Title: 5565962 (60S ribosomal protein L30), Aedes aegypti [Q1HR35]

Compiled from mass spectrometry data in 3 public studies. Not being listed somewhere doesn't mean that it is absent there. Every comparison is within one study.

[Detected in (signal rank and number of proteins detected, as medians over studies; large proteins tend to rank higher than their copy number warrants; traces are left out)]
• Aag-2 cells; #140 of 1400 (1 study)
• Aag-2 cells (Aedes aegypti with Chikungunya virus); #170 of 1300 (1 study)
• testis (Aedes aegypti with Wolbachia pipientis); #370 of 2400 (1 study)
• embryo (Aedes aegypti with Wolbachia pipientis); #340 of 1000 (1 study)
• larva; #370 of 860 (1 study)